**BT_0251 (Dolichol-phosphate mannosyltransferase), Bacteroides thetaiotaomicron [Q8AB60]**

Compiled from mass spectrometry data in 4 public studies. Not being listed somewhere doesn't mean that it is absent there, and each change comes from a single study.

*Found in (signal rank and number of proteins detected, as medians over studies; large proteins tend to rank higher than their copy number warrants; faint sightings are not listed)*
• cultured cells — no. 1000 of 2000 (3 studies, 980 to 1100)
• cultured cells (Bacteroides thetaiotaomicron with Agathobacter rectalis) — no. 1100 of 2000 (1 study)

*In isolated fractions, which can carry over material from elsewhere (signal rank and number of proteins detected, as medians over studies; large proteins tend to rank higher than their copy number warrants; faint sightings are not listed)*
• cultured cells, membranes — no. 360 of 3200 (1 study)